Title: Macaca fascicularis ATP6V1F (V-type proton ATPase subunit F)

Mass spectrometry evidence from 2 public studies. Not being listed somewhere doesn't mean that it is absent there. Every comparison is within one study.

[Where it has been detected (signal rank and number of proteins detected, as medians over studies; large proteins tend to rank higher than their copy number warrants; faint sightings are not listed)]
cerebral cortex: no. 820 of 5300 (1 study)
spinal cord: no. 2400 of 5200 (1 study)

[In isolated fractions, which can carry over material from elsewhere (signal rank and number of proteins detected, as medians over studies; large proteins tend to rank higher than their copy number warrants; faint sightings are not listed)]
cerebral cortex, synaptosomes: no. 520 of 7900 (1 study)